Title: EMC1 ER membrane protein complex subunit 1 in Homo sapiens [Q8N766] (entries 1 to 243 of 975)

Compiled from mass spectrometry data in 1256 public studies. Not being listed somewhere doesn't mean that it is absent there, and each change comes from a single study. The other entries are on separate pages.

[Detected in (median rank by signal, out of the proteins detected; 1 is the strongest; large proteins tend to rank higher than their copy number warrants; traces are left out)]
HBLAK cells [rank 180 of 2400 (1 study)]
NUGC-4 cells [rank 190 of 2300 (1 study)]
urothelial tumoroids [rank 240 of 3800 (1 study)]
D283 Med cells [rank 400 of 9600 (1 study)]
bladder cancer cell lines [rank 320 of 4900 (1 study)]
VM-Cub-1 cells [rank 240 of 2400 (1 study)]
urothelial tumor cells [rank 300 of 3700 (1 study)]
osteosarcoma cells [rank 420 of 7100 (1 study)]
N/TERT-1 keratinocytes [rank 450 of 6900 (1 study)]
MCF7-TR cells [rank 300 of 3100 (1 study)]
proximal tubular epithelial cells [rank 430 of 6400 (1 study)]
MKN45 cells [rank 270 of 2400 (1 study)]
THP-1 macrophages (Homo sapiens with Vaccinia virus) [rank 470 of 7200 (1 study)]
SU.86.86 cells [rank 520 of 7900 (1 study)]
HFE145 cells [rank 300 of 2400 (1 study)]
A549 cells (Homo sapiens with Human adenovirus C serotype 5) [rank 460 of 5600 (1 study)]
SCaBER cells [rank 460 of 5400 (1 study)]
placenta barrier model [rank 530 of 7000 (1 study)]
prostate cancer cells [rank 530 of 7100 (3 studies, 320 to 2300)]
OV231 cells [rank 540 of 7200 (1 study)]
intestine [rank 320 of 2600 (1 study)]
SW1710 cells [rank 320 of 2500 (1 study)]
hepatic stellate cells [rank 520 of 6400 (1 study)]
cultured cancer cells [rank 600 of 8300 (1 study)]
RT-112 cells [rank 330 of 2600 (1 study)]
giant cell tumor of bone cells [rank 560 of 7000 (1 study)]
osteoblasts [rank 570 of 7100 (1 study)]
TIG-3 cells [rank 560 of 6700 (1 study)]
Flp-In T-REx 293 cells [rank 640 of 8300 (1 study)]
astrocytes (Homo sapiens with Human immunodeficiency virus 1 with Severe acute respiratory syndrome coronavirus 2) [rank 560 of 5600 (1 study)]
MDA-MB-231-LM2 cells [rank 560 of 5600 (1 study)]
RH36 cells [rank 510 of 4300 (1 study)]
organotypic epidermis [rank 640 of 6700 (1 study)]
astrocytes (Homo sapiens with Severe acute respiratory syndrome coronavirus 2) [rank 590 of 5600 (1 study)]
MEL202 R625G-DEG cells [rank 710 of 7900 (1 study)]
liver sinusoidal endothelial cells [rank 660 of 6800 (1 study)]
1411H cells [rank 370 of 2100 (1 study)]
iPSC-derived cardioids [rank 550 of 4600 (1 study)]
bone marrow mesenchymal stem cells [rank 610 of 5500 (2 studies, 380 to 840)]
NCI-H929 cells [rank 760 of 8500 (1 study)]
BT-549 cells [rank 700 of 7000 (3 studies, 500 to 940)]
PEO1 cells [rank 690 of 6300 (1 study)]
Huh7 cells (Homo sapiens with MERS coronavirus) [rank 730 of 6900 (1 study)]
MRC-5 cells (Homo sapiens with Simian adenovirus Y25 with Severe acute respiratory syndrome coronavirus 2) [rank 680 of 5900 (1 study)]
A673 cells [rank 690 of 5900 (2 studies, 630 to 750)]
SaOS-2 cells [rank 750 of 7000 (1 study)]
cervical squamous cell carcinoma cells [rank 720 of 6300 (1 study)]
HCCLM3 cells [rank 700 of 5800 (1 study)]
A549 cells (Homo sapiens with Simian adenovirus Y25 with Severe acute respiratory syndrome coronavirus 2) [rank 740 of 6400 (1 study)]
Huh7 cells (Homo sapiens with SARS coronavirus) [rank 760 of 6500 (1 study)]
H4 cells [rank 680 of 5100 (1 study)]
KYSE-270 cells [rank 870 of 8300 (1 study)]
stem cell-derived cerebral organoids [rank 730 of 5600 (1 study)]
myospheres [rank 490 of 2500 (1 study)]
HFF-1 cells (Homo sapiens with Human betaherpesvirus 5) [rank 710 of 5100 (1 study)]
BT12 cells [rank 490 of 2400 (1 study)]
enteroids [rank 810 of 6300 (1 study)]
3D bone model [rank 590 of 3300 (1 study)]
HSMM-C3 cells [rank 660 of 4100 (1 study)]
Hs 578T cells [rank 780 of 5800 (1 study)]
HFF cells infected with parasites (Toxoplasma gondii with Homo sapiens) [rank 650 of 4000 (1 study)]
OMM2.3 cells [rank 600 of 3300 (1 study)]
SF188 cells [rank 560 of 2800 (1 study)]
renal proximal tubular epithelial cells [rank 920 of 7500 (1 study)]
renal proximal tubular epithelial cells (Homo sapiens with BK polyomavirus) [rank 920 of 7500 (1 study)]
JHOC-5 cells [rank 880 of 6900 (2 studies, 600 to 1200)]
MDA-MB-435 cells [rank 480 of 2000 (1 study)]
kidney tubular epithelial cells [rank 1000 of 9200 (1 study)]
dermal microvascular endothelial cells [rank 880 of 6700 (2 studies, 860 to 910)]
SK-MEL-28 cells [rank 900 of 7000 (2 studies, 790 to 1000)]
UPMD2 cells [rank 610 of 3200 (1 study)]
HAP1 cells [rank 910 of 7100 (11 studies, middle half 690 to 1500)]
acute myeloid leukemia cells [rank 720 of 4300 (1 study)]
iPSC-derived neural cells [rank 1000 of 8300 (1 study)]
JJN-3 cells [rank 1000 of 8400 (1 study)]
A549 cells (Homo sapiens with Influenza A virus) [rank 950 of 7100 (4 studies, 640 to 1800)]
tumor pericytes [rank 850 of 5600 (1 study)]
NCI-H1568 cells [rank 960 of 7200 (1 study)]
293T cells (Homo sapiens with Severe acute respiratory syndrome coronavirus 2) [rank 1000 of 7600 (1 study)]
endothelial cells [rank 770 of 4300 (1 study)]
urothelial cells [rank 1000 of 7500 (1 study)]
LS1034 cells [rank 1000 of 7900 (1 study)]
SNU-C5 cells (Homo sapiens with Escherichia coli) [rank 1100 of 9100 (1 study)]
BT-20 cells [rank 920 of 6000 (2 studies, 470 to 1400)]
fibroblasts (Homo sapiens with human cytomegalovirus) [rank 960 of 6600 (1 study)]
DKFZ-BT66 cells [rank 900 of 5700 (1 study)]
NCI-H23 cells [rank 880 of 5400 (2 studies, 700 to 1000)]
UM-UC-3 cells [rank 770 of 4100 (2 studies, 470 to 1100)]
urothelial cells (Homo sapiens with BK polyomavirus) [rank 1000 of 7500 (1 study)]
fibroblasts [rank 910 of 5700 (6 studies, 680 to 1700)]
1321N1 cells [rank 1200 of 11000 (1 study)]
AC16 cells [rank 970 of 6500 (2 studies, 790 to 1100)]
intestinal epithelial cell monolayers [rank 890 of 5500 (1 study)]
PC-3 cells [rank 920 of 5800 (10 studies, middle half 650 to 1300)]
pancreatic cancer cells [rank 960 of 6300 (3 studies, 830 to 2300)]
1BR3-hTERT cells [rank 1000 of 7400 (1 study)]
293T cells [rank 900 of 5400 (2 studies, 820 to 970)]
U251 cells [rank 900 of 5400 (3 studies, 900 to 950)]
MM6 cells [rank 970 of 5900 (1 study)]
SNU-C5 cells [rank 1100 of 8000 (1 study)]
COR-L24 cells [rank 1200 of 8500 (1 study)]
valve interstitial cells [rank 1100 of 7600 (1 study)]
GSC456 glioblastoma stem cells [rank 1100 of 7000 (1 study)]
Tig120 fibroblasts [rank 760 of 3500 (1 study)]
skin tumor [rank 1000 of 6500 (1 study)]
RD cells [rank 1100 of 7700 (2 studies, 800 to 1500)]
WM239A cells [rank 1100 of 7200 (1 study)]
A549-hACE2 cells (Homo sapiens with Severe acute respiratory syndrome coronavirus 2) [rank 1100 of 6700 (1 study)]
iPSC-derived cardiac cells [rank 1100 of 6800 (1 study)]
SW1463 cells [rank 1200 of 8600 (1 study)]
hTERT RPE-1 cells [rank 1100 of 7100 (3 studies, 1000 to 2400)]
HFFF-TERT fibroblasts (Homo sapiens with Vaccinia virus) [rank 1100 of 6900 (2 studies, 1000 to 1200)]
cultured breast cell line [rank 1100 of 6900 (1 study)]
A549-hACE2 cells [rank 1100 of 6700 (1 study)]
OVCAR-3 cells [rank 1200 of 8700 (2 studies, 720 to 1800)]
glioblastoma cells [rank 1100 of 6400 (5 studies, 640 to 2300)]
HFFF-TERT fibroblasts [rank 1100 of 6900 (2 studies, 1100 to 1200)]
HMC3 cells [rank 1200 of 8100 (2 studies, 490 to 1900)]
C-28/I2 cells [rank 830 of 3800 (1 study)]
gastric cancer cell lines [rank 1200 of 7500 (1 study)]
Calu-3 cells [rank 1200 of 7400 (2 studies, 1100 to 1300)]
BT-474 cells [rank 1200 of 7700 (2 studies, 660 to 1700)]
OE33 cells [rank 1000 of 5500 (1 study)]
differentiated neurons [rank 770 of 3200 (1 study)]
induced pluripotent stem cells [rank 1200 of 7200 (19 studies, middle half 990 to 1400)]
Huh7 cells [rank 1200 of 7200 (11 studies, middle half 850 to 1300)]
UPMM2 cells [rank 760 of 3000 (1 study)]
cholangiocytes [rank 1200 of 7500 (1 study)]
K029A cells [rank 1100 of 6600 (1 study)]
craniopharyngioma [rank 830 of 3600 (1 study)]
internal thoracic artery endothelial cells [rank 760 of 3000 (1 study)]
LNCaP cells [rank 980 of 5000 (8 studies, middle half 900 to 1300)]
glioblastoma stem cells [rank 760 of 2900 (2 studies, 490 to 1000)]
GP2d cells [rank 1100 of 6200 (1 study)]
mesangial cells [rank 1200 of 6800 (1 study)]
NCI-H660 cells [rank 1400 of 9500 (1 study)]
GAMG cells [rank 1200 of 7000 (2 studies, 1100 to 1300)]
HCT-15 cells [rank 1000 of 5400 (1 study)]
HUVEC-CS cells [rank 1100 of 5900 (1 study)]
prefrontal cortex [rank 1300 of 8500 (1 study)]
SCC13 cells [rank 950 of 4400 (1 study)]
Hep3B2.1-7 cells [rank 1200 of 6600 (1 study)]
T-REx-293 cells [rank 1200 of 7100 (2 studies, 990 to 1400)]
U-87 MG cells [rank 1000 of 5200 (4 studies, 630 to 1300)]
Mast97 cells [rank 1400 of 8700 (1 study)]
lymphoblastoid cells [rank 880 of 3600 (2 studies, 870 to 880)]
iris [rank 770 of 2800 (1 study)]
CD4+ T cells [rank 1300 of 7700 (2 studies, 610 to 2000)]
neuroepithelial stem cells [rank 840 of 3200 (1 study)]
HPAC cells [rank 1200 of 6100 (1 study)]
liver metastasis [rank 1200 of 7000 (1 study)]
Mono-Mac-6 cells [rank 1100 of 6000 (1 study)]
MAST109 cells [rank 1400 of 8700 (1 study)]
A549-ACE2 cells (Homo sapiens with Severe acute respiratory syndrome coronavirus 2) [rank 1100 of 5700 (3 studies, 1000 to 2000)]
fibroblasts (Homo sapiens with Human betaherpesvirus 5) [rank 1200 of 6900 (1 study)]
SUM159PT cells [rank 1100 of 5600 (5 studies, 540 to 2300)]
HEK293 Flp-In cells [rank 1400 of 8400 (1 study)]
A549-ACE2 cells [rank 1100 of 5700 (3 studies, 910 to 2100)]
trophectoderm stem cells [rank 820 of 3000 (1 study)]
EA.hy926 cells [rank 1300 of 7900 (2 studies, 700 to 1900)]
bile duct [rank 1000 of 4600 (1 study)]
KCNR cells [rank 1400 of 8700 (1 study)]
MDA-MB-468 cells [rank 1100 of 5600 (5 studies, 580 to 1200)]
gingival fibroblasts (Homo sapiens with Human alphaherpesvirus 1) [rank 1100 of 5200 (1 study)]
HepAD38 cells [rank 1000 of 4400 (1 study)]
HFFF-TERT fibroblasts (Homo sapiens with Human betaherpesvirus 5) [rank 1300 of 7000 (2 studies, 1200 to 1300)]
induced neurons [rank 1200 of 5900 (5 studies, 940 to 1700)]
pancreatic islets [rank 1200 of 5800 (2 studies, 780 to 1500)]
Calu-3 cells (Homo sapiens with Severe acute respiratory syndrome coronavirus 2) [rank 1300 of 7400 (4 studies, 1100 to 1600)]
iPSC-derived endothelial cells [rank 1200 of 6700 (1 study)]
MNT-1 cells [rank 1200 of 5800 (2 studies, 820 to 1500)]
WI-38 cells [rank 770 of 2500 (1 study)]
451Lu cells [rank 960 of 4000 (1 study)]
HL-60 cells [rank 1100 of 5400 (5 studies, 790 to 3300)]
OV81.2 cells [rank 1300 of 7200 (1 study)]
PSN1 cells [rank 1400 of 8900 (1 study)]
ML-2 cells [rank 1200 of 5800 (1 study)]
iPSC-derived macrophages [rank 1000 of 4500 (4 studies, 990 to 1200)]
pericytes [rank 1200 of 6500 (1 study)]
BJ fibroblasts [rank 770 of 2500 (1 study)]
LS180 cells [rank 1600 of 11000 (1 study)]
astrocytes [rank 980 of 4000 (3 studies, 560 to 1200)]
hCMEC/D3 cells [rank 1200 of 5500 (2 studies, 1100 to 1200)]
limbal epithelial stem cells [rank 1000 of 4100 (1 study)]
PC-3 and PC-3M cells [rank 800 of 2600 (1 study)]
Expi293F cells [rank 910 of 3400 (1 study)]
head and neck squamous cell carcinoma tumor [rank 1500 of 9200 (1 study)]
SD-1 cells [rank 1200 of 5700 (1 study)]
KG-1 cells [rank 1200 of 6000 (1 study)]
placental villi (Homo sapiens with Zika virus) [rank 890 of 3200 (1 study)]
LGG275 astrocytoma cells [rank 1100 of 5300 (1 study)]
ovarian clear cell carcinoma cells [rank 1200 of 6100 (1 study)]
brain microvascular endothelial cells [rank 1100 of 4900 (5 studies, 920 to 1300)]
KBM-7 cells [rank 1400 of 7500 (1 study)]
Ewing sarcoma cells [rank 1400 of 7300 (1 study)]
Panc-1 cells [rank 1300 of 6200 (6 studies, 310 to 2700)]
THP-1 cells (Homo sapiens with Semliki Forest virus) [rank 1100 of 4900 (1 study)]
PL-21 cells [rank 1200 of 5700 (1 study)]
UT-7 cells [rank 1200 of 5900 (1 study)]
MCF-7 cells [rank 1100 of 4600 (30 studies, middle half 730 to 1400)]
glioma stem cells [rank 1300 of 7000 (3 studies, 1100 to 2500)]
SNU-423 cells [rank 1300 of 6600 (1 study)]
cancer-associated fibroblasts [rank 1300 of 6700 (2 studies, 880 to 1700)]
SKOV3-IP1 cells [rank 1300 of 6300 (1 study)]
U2OS cells [rank 1100 of 4800 (20 studies, middle half 890 to 1600)]
A549 cells (Homo sapiens with Influenza B virus) [rank 1200 of 5300 (1 study)]
UPMM3 cells [rank 920 of 3200 (1 study)]
endometrial organoids [rank 530 of 1100 (1 study)]
iPS cells [rank 940 of 3400 (5 studies, 820 to 1700)]
NALM-6 cells [rank 1500 of 8100 (1 study)]
T24 cells [rank 1200 of 5700 (3 studies, 610 to 1900)]
dermal fibroblasts [rank 1200 of 5700 (9 studies, middle half 1000 to 1700)]
gingival epithelial cells [rank 550 of 1100 (1 study)]
HaCaT cells (Homo sapiens with Human alphaherpesvirus 1) [rank 1200 of 5800 (1 study)]
MKL-1 cells (Homo sapiens with Merkel cell polyomavirus) [rank 1000 of 3900 (1 study)]
HEK293A cells [rank 1100 of 4400 (1 study)]
LNCaP AI cells [rank 1300 of 6700 (1 study)]
bone marrow stromal stem cells [rank 1000 of 3700 (1 study)]
colon organoids [rank 1200 of 5400 (2 studies, 730 to 1700)]
placental villi [rank 940 of 3200 (1 study)]
exocrine pancreas [rank 1300 of 5800 (2 studies, 1200 to 1300)]
H441 cells [rank 1400 of 7600 (3 studies, 1100 to 1900)]
medulloblastoma tumor [rank 1500 of 8300 (1 study)]
cortical organoids [rank 1200 of 4900 (4 studies, 650 to 1800)]
A549 cells [rank 1300 of 6300 (28 studies, middle half 1000 to 1600)]
U937 cells [rank 1200 of 5400 (6 studies, 820 to 2000)]
HFFF2 cells (Homo sapiens with Human betaherpesvirus 5) [rank 1400 of 6800 (1 study)]
embryonic stem cells [rank 1400 of 7100 (6 studies, 1100 to 2300)]
mesenchymal stem cells [rank 1200 of 4800 (4 studies, 730 to 1900)]
pancreas [rank 1100 of 4500 (5 studies, 950 to 1700)]
myoblasts (Homo sapiens with Zika virus) [rank 970 of 3300 (1 study)]
MIA PaCa-2 cells [rank 1300 of 6100 (9 studies, middle half 1000 to 1700)]
ERα-CALUX cells [rank 1200 of 4700 (1 study)]
Purkinje cells [rank 980 of 3400 (1 study)]
QBI-293 cells [rank 1400 of 7000 (1 study)]
BxPC-3 cells [rank 980 of 3400 (2 studies)]
SIG-M5 cells [rank 1300 of 5800 (1 study)]
HEK293 cells [rank 1300 of 6000 (45 studies, middle half 920 to 1600)]
PLB-985 cells [rank 1300 of 5900 (1 study)]
HEK293T cells (Homo sapiens with Severe acute respiratory syndrome coronavirus 2) [rank 1200 of 5200 (1 study)]
SGBS preadipocytes [rank 870 of 2600 (1 study)]
MRC-5 cells [rank 1200 of 4700 (2 studies, 670 to 1700)]
T-ALL cells [rank 1500 of 7500 (1 study)]